== Volatile organic compounds in exhaled breath of healthy non-smoking women ==

Exhaled breath from healthy adult women who had never smoked was analysed in real time by proton-transfer-reaction time-of-flight mass spectrometry (PTR-TOF-MS). Participants breathed naturally through a mouthpiece, and a fixed panel of common breath volatiles was quantified. PTR-MS ionises compounds by proton transfer from hydronium ions and assigns them by mass, so isomers with the same formula cannot be told apart.

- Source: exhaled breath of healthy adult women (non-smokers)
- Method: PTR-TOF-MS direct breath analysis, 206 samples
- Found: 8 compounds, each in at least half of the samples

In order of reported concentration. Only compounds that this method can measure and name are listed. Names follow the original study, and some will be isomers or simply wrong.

Acetone; Ethanol; Propanol; Acetaldehyde; Isoprene; Acetonitrile; Toluene; Phenol.

Acetone leads the list, as expected for the volatile ketone body carried from blood into alveolar air, followed by ethanol, propanol and acetaldehyde. Isoprene, a by-product of the cholesterol synthesis pathway, is also prominent. Because compounds are assigned by mass alone, names such as propanol may include isomers or fragments of other molecules, and ethanol and related alcohols in breath can reflect diet, oral bacteria or recent use of hygiene products.